# TWNK, Twinkle mtDNA helicase, Homo sapiens

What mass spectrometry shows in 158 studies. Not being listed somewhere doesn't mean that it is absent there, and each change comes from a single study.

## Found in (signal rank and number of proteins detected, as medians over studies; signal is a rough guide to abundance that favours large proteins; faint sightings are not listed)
KCNR cells  #1300 of 8700 (1 study)
MAST109 cells  #1400 of 8700 (1 study)
Mast97 cells  #1500 of 8700 (1 study)
seminal vesicle  #1200 of 1800 (1 study)
D283 Med cells  #3000 of 9600 (1 study)
Flp-In T-REx 293 cells  #2900 of 8300 (1 study)
Huh7 cells (Homo sapiens with Severe acute respiratory syndrome coronavirus 2)  #2800 of 7600 (1 study)
MDA-MB-468 cells  #3500 of 11000 (1 study)
LS180 cells  #3600 of 11000 (1 study)
293T cells  #3100 of 7600 (1 study)
293T cells (Homo sapiens with Severe acute respiratory syndrome coronavirus 2)  #3100 of 7600 (1 study)
NCI-H929 cells  #3400 of 8500 (1 study)
A375 cells  #3500 of 9000 (1 study)
HL-60 cells  #2800 of 5800 (2 studies, 2400 to 3200)
MEL202 R625G-DEG cells  #3400 of 7900 (1 study)
SUM159PT cells  #3200 of 7200 (1 study)
SEM cells  #3400 of 8100 (1 study)
JJN-3 cells  #3500 of 8400 (1 study)
OVCAR-3 cells  #3700 of 8700 (2 studies, 3200 to 4100)
Ramos cells  #3400 of 6800 (1 study)
K562 cells  #3600 of 7300 (3 studies, 3100 to 4000)
KM12 cells  #3300 of 5500 (2 studies, 2500 to 4000)
K029A cells  #3500 of 6300 (1 study)
hepatocytes  #3200 of 5200 (1 study)
Huh7 cells (Homo sapiens with MERS coronavirus)  #3700 of 6900 (1 study)
HT-1080 cells  #4200 of 8500 (2 studies, 3900 to 4500)
PSN1 cells  #4300 of 8900 (1 study)
HT-29 cells  #4000 of 7500 (3 studies, 2700 to 6100)
MM.1S cells  #4300 of 8300 (1 study)
PC-3 cells  #3800 of 6500 (2 studies, 2300 to 5300)
germinal vesicle oocytes  #3700 of 6000 (1 study)
VCaP cells  #4000 of 7100 (1 study)
2-cell embryo  #3700 of 6100 (1 study)
induced pluripotent stem cells  #4200 of 7700 (4 studies, 3800 to 4500)
CD4+ T cells  #4200 of 7700 (1 study)
GP2d cells  #3900 of 6700 (1 study)
HCT116 cells  #4100 of 7200 (11 studies, middle half 3700 to 4600)
mesenchymal stem cells  #4000 of 6800 (1 study)
SH-SY5Y cells  #4700 of 9000 (6 studies, 990 to 5000)
T-REx-293 cells  #4700 of 8900 (1 study)
SW620 cells  #4300 of 7300 (2 studies, 3800 to 4800)
RKO cells  #4300 of 7300 (3 studies, 3700 to 4900)
HaCaT cells  #4500 of 8100 (2 studies, 4000 to 5100)
KM12SM cells  #4100 of 6700 (1 study)
HEK293T cells  #4300 of 7300 (14 studies, middle half 3900 to 4600)
KM12C cells  #4200 of 6800 (1 study)
HEK293 cells  #4800 of 8700 (7 studies, 3600 to 6200)
pancreatic cancer cells  #4400 of 7000 (2 studies, 4200 to 4500)
MIA PaCa-2 cells  #4700 of 7800 (2 studies, 4600 to 4700)
MCF7 cells  #4800 of 8200 (4 studies, 3700 to 5100)
MCF10A cells  #4800 of 8300 (2 studies, 4500 to 5200)
HAP1 cells  #4500 of 7100 (4 studies, 2100 to 6000)
embryoid bodies  #5200 of 9500 (1 study)
HaCaT cells (Homo sapiens with Human alphaherpesvirus 1)  #4300 of 6600 (1 study)
cultured breast cell line  #4500 of 6900 (1 study)
SK-MEL-28 cells  #5600 of 11000 (1 study)
colon cancer cells  #4300 of 6100 (1 study)
NALM-6 cells  #4900 of 8100 (1 study)
embryonic stem cells  #5200 of 9000 (3 studies, 4300 to 6200)
QBI-293 cells  #4600 of 7000 (1 study)
A549 cells  #4900 of 8000 (5 studies, 1800 to 5600)
Jurkat cells  #5100 of 8400 (2 studies, 4800 to 5400)
SW480 cells  #5000 of 7900 (3 studies, 4000 to 6300)
HEK293 Flp-In cells  #5200 of 8400 (1 study)
cultured cancer cells  #5200 of 8300 (1 study)
TEX cells  #4700 of 6800 (1 study)
1321N1 cells  #5900 of 11000 (1 study)
Huh7 cells  #5000 of 7600 (5 studies, 2800 to 6300)
KYSE-270 cells  #5200 of 8300 (1 study)
A549 cells (Homo sapiens with Influenza A virus)  #5400 of 8800 (2 studies, 5300 to 5600)
SW1463 cells  #5400 of 8600 (1 study)
Flp-In 293 cells  #5200 of 7700 (1 study)
KBM-7 cells  #5200 of 7500 (1 study)
PANC-1 cells  #5500 of 8500 (2 studies, 5400 to 5700)
HepG2 cells  #5600 of 8200 (3 studies, 4800 to 5700)
iPSC-derived macrophages  #5900 of 9100 (1 study)
LNCaP cells  #5900 of 8800 (1 study)
IMR-90 cells  #5900 of 8500 (1 study)
NCI-H660 cells  #6200 of 9500 (1 study)
foreskin fibroblasts  #6200 of 9000 (1 study)
prostate cancer cells  #6500 of 9600 (1 study)
MDA-MB-231 cells  #6400 of 9500 (2 studies, 6300 to 6500)
iPSC-derived cardiomyocytes  #7100 of 11000 (1 study)

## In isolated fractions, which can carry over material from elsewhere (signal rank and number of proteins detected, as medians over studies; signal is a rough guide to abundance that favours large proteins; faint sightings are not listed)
SH-SY5Y cells, mitochondria  #590 of 3000 (1 study)
HEK293T cells, mitochondria  #620 of 2700 (1 study)
K562 cells, mitochondria  #820 of 3100 (1 study)
HEK293 cells, mitochondria  #1100 of 4200 (1 study)

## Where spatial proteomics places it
mitochondrion  Flp-In 293 cells, U2OS cells, HEK293 cells

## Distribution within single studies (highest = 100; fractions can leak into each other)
BT-549 cells 100, HCC1569 cells 71, HCC1937 cells 60, LCC2 cells 58, down to HCC70 cells 45
T47D cells 100, CAL-51 cells 78, SUM149PT cells 73, HCC1143 cells 67, down to HCC1419 cells 43
MN-60 cells 100, MHH-CALL-4 cells 78, 697 cells 75, Kasumi-10 cells 74, down to TALL-104 cells 40
HCT116 cells 100, HEK293T cells 83, U2OS cells 42, RPE1 cells 42

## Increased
primary B cells isolated from human peripheral blood and cultured | EBV infection (2 days) vs uninfected | 1.7x (n=3)
human HEK293 wild-type cells | hypoxia (1% O2, 1 week) vs normoxia (21% O2) | 2.4x (n=3)
human HEK293T cells | chronic heat stress 39 °C for 1 day vs 37 °C, wild type | 1.8x (n=3)
human K029A melanoma cells | chronic BRAF-inhibitor resistant vs parental, both DMSO-treated | 1.3x (n=3)
human K562 chronic myeloid leukemia cells and their imatinib-resistant derivative ImR | imatinib-resistant ImR vs parental K562, both drug-free | 1.4x (n=4)
IL-2 expanded human MAIT cells isolated from blood and cultured | stimulation (anti-CD3/CD28, IL-12, IL-18, 18 h) vs IL-2 only | 3.5x (n=4)
human MDA-MB-231 breast cancer cells | WEHI-092 (10 µM, 24 h) vs DMSO | 1.5x (n=5)
human MDA-MB-231 breast cancer cells | WEHI-092 (24 h) vs DMSO | 1.5x (n=5)
human PaTu-8902 pancreatic cancer cells | 5 uM brequinar (7 days) vs DMSO | 1.3x (n=3)
in vitro differentiated human SGBS adipocytes | 10 µM TCBPA vs DMSO (4 days) | 1.5x (n=4)
human SH-SY5Y neuroblastoma cells | differentiation for 10 days vs undifferentiated, wild type | 1.8x (n=3)
human UM-Chor1 chordoma cells expressing Cas9 | TBXT-inhibiting DARPin D4 vs control DARPin E3_5, both with non-targeting sgRNA | 2.1x (n=3)
human UM-Chor1 chordoma cells expressing Cas9 | TBXT-inhibiting DARPin D4 vs control DARPin E3_5, both with IGFBP3 knockout | 1.7x (n=3)

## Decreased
human 22Rv1 prostate cancer cells | PeS-9 (4 µM, 48 h) vs DMSO vehicle | 2.4x (n=3)
human 22Rv1 prostate cancer cells vs human RWPE-1 benign prostate epithelial cells | 22Rv1 prostate cancer cells vs benign RWPE-1 cells, both in MEM | 1.7x (n=3)
human A375 melanoma cells | CR-1-31-B (10 nM, 36 h) vs DMSO | 1.8x (n=4)
chromatin fraction of human BLaER1 cells | 24 h after induction vs uninduced, both DMSO vehicle | quantified only in 0 h DMSO (n=3)
embryoid bodies differentiated from human hi12 iPSCs vs human hi12 induced pluripotent stem cells | embryoid bodies vs iPSCs | 1.4x (n=3)
embryoid bodies differentiated from human H9 embryonic stem cells vs human H9 embryonic stem cells | embryoid body differentiation vs undifferentiated stem cells | 1.3x (n=3)
embryoid bodies differentiated from human HS980 embryonic stem cells vs human HS980 embryonic stem cells | embryoid body differentiation vs undifferentiated stem cells | 1.9x (n=3)
crude chromatin fraction of human HEK293 cells | heat shock vs control | 1.9x (n=3)
crude chromatin fraction of human HEK293 cells | heat shock followed by recovery vs control | 1.6x (n=3)
human HEK293 cells | MFN2 knockout vs wild type | 1.7x (n=5)
human HEK293 cells | COX6B1 knockout vs wild type | 1.8x (n=3)
human HEK293T cells | chronic heat stress 39 °C for 4 days vs 37 °C, Hsp90α knockout | 1.6x (n=3)
human HEK293T cells | chronic heat stress 39 °C for 1 day vs 37 °C, Hsp90β knockout | 2.2x (n=3)
human HEK293T cells | chronic heat stress 39 °C for 4 days vs 37 °C, Hsp90β knockout | 2.4x (n=3)
human HL-60 acute myeloid leukemia cells | venetoclax-azacitidine resistant subline vs parental | 1.8x (n=4)
proliferative early-passage human IMR90 lung fibroblasts | DMAG-17 (3 days) vs untreated | 1.7x (n=3)
induced hepatocytes differentiated from human iPSCs in culture vs human induced pluripotent stem cells | induced hepatocytes vs iPSCs, both control | quantified only in iPSC control (n=5)
H9 human embryonic stem cells differentiating into induced neurons by NGN2 induction | day 1 vs day 0 of neuronal differentiation | 1.3x (n=2)
H9 human embryonic stem cells differentiating into induced neurons by NGN2 induction | day 2 vs day 0 of neuronal differentiation | 2.1x (n=2)
H9 human embryonic stem cells differentiating into induced neurons by NGN2 induction | day 4 vs day 0 of neuronal differentiation | 2x (n=2)
H9 human embryonic stem cells differentiating into induced neurons by NGN2 induction | day 6 vs day 0 of neuronal differentiation | 2x (n=2); this study has 3 more such comparisons
human iPSC-derived cells carrying doxycycline-inducible NGN2, cultured feeder-free | day 7 of neuronal induction vs undifferentiated iPSCs | 2.6x (n=3)
human iPSC-derived cells carrying doxycycline-inducible NGN2, cultured feeder-free | day 14 of neuronal induction vs undifferentiated iPSCs | 1.6x (n=3)
human iPSC-derived endothelial cells vs human induced pluripotent stem cells | iPSC-derived endothelial cells (day 21) vs undifferentiated iPSCs | 3.5x (n=3)
human induced pluripotent stem cells differentiated into keratinocytes in culture | day 17 of differentiation vs day 0 | 3x (n=5)
human KOLF2.1J iPSCs differentiated into neurons in culture | day 7 of neuronal differentiation vs undifferentiated iPSCs | 1.6x (n=5)
human KOLF2.1J iPSCs differentiated into neurons in culture | day 10 of neuronal differentiation vs undifferentiated iPSCs | 2.2x (n=5)
human KOLF2.1J iPSCs differentiated into neurons in culture | day 14 of neuronal differentiation vs undifferentiated iPSCs | 2.4x (n=5)
human KOLF2.1J iPSCs differentiated into neurons in culture | day 21 of neuronal differentiation vs undifferentiated iPSCs | 2.3x (n=5)
human KOLF2.1J iPSCs differentiated into neurons in culture | day 28 of neuronal differentiation vs undifferentiated iPSCs | 3.5x (n=5)
human LNCaP cells grown in charcoal-stripped serum medium | 10 nM R1881 vs ethanol vehicle | 1.9x (n=3)
human LUHMES cells differentiated towards neurons in culture | day 15 of differentiation vs day 0, wild type | 3.1x (n=3)
human MCF7 breast cancer cells | long-term estrogen-deprived (LTED) cells in their own estrogen-free medium vs parental cells in normal medium | 3.3x (n=3)
human MDA-MB-231 breast cancer cells | palbociclib (7 days) vs DMSO, in serum-containing medium | 1.4x (n=2)
human high-grade serous ovarian cancer cells | MEK inhibitor (72 h) vs DMSO | quantified only in DMSO (n=3)
human PANC-1 pancreatic cancer cells | RMC-7977 (168 h) vs DMSO | 1.5x (n=3)
human PC3 prostate cancer cells vs human RWPE-1 benign prostate epithelial cells | PC3 prostate cancer cells vs benign RWPE-1 cells, both in MEM | 1.7x (n=3)
human ReNcell neural stem cells differentiated into neurons | day 3 vs day 0 of neuronal induction, 2D culture | 1.4x (n=2)
human ReNcell neural stem cells differentiated into neurons | day 8 vs day 0 of neuronal induction, 2D culture | 1.5x (n=2)
human naive pluripotent stem cells differentiated in 2D culture toward trophectoderm | 2% DMSO vs N2B27 medium without DMSO | 1.6x
human U1 promonocytic cells latently infected with HIV-1 | prostratin vs untreated | 1.3x (n=3)

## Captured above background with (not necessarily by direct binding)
tagged-bait pull-downs from human Flp-In T-REx 293 cells | ADAR1 p110 wild-type bait vs GFP control bait, interferon treated | quantified only in p110 WT IFN (n=3)
tagged-bait pull-downs from human Flp-In T-REx 293 cells | ADAR1 p150 wild-type bait vs GFP control bait, interferon treated | quantified only in p150 WT IFN (n=3)
GFP-Trap pull-downs from doxycycline-induced human Flp-In T-REx 293 cells | GFP-FIP200 pull-down vs GFP alone, complete medium | 9.7x (n=3)
GFP-Trap pull-downs from doxycycline-induced human Flp-In T-REx 293 cells | GFP-FIP200 pull-down vs GFP alone, EBSS starvation for 2 h | 21x (n=3)
streptavidin pull-downs of biotinylated proteins from mitochondria of human HEK293 Flp-In T-REx cells expressing BirA* fusions | GTPBP8 S124A-BirA* vs mitochondrial targeting sequence-BirA* control | 2.9x (n=3)
streptavidin pull-downs of biotin-labelled proteins from human HEK293 cells expressing mitochondrial matrix-targeted APEX2 | MTS-APEX2 labelling pull-down vs negative control | quantified only in MTS-APEX2 (n=3)
endogenous immunopurifications from human HEK293A cells | YAP1 antibody IP in parental cells vs YAP1 antibody IP in YAP1 knockout cells | 2.1x (n=3)
streptavidin pull-downs of biotinylated proteins from human HEK293T cells | C-terminal BirA-PAX3-FOXO1 proximity labelling vs BirA alone | quantified only in C-BirA PAX3-FOXO1 (n=4)
streptavidin pull-downs of APEX-biotinylated proteins from tetracycline-induced human U2OS cells under sodium arsenate stress | G3BP1-APEX vs NES-APEX pull-down, both with DMSO and arsenate stress | quantified only in G3BP1-APEX DMSO (n=3)
streptavidin pull-downs of APEX-biotinylated proteins from tetracycline-induced human U2OS cells under sodium arsenate stress | G3BP1-APEX vs NES-APEX pull-down, both with QUMA-1 and arsenate stress | quantified only in G3BP1-APEX QUMA-1 (n=4)

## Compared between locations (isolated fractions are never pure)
Homo sapiens CD4+ T cells | nucleus vs cytosol, resting cells | 4.2x higher (n=3)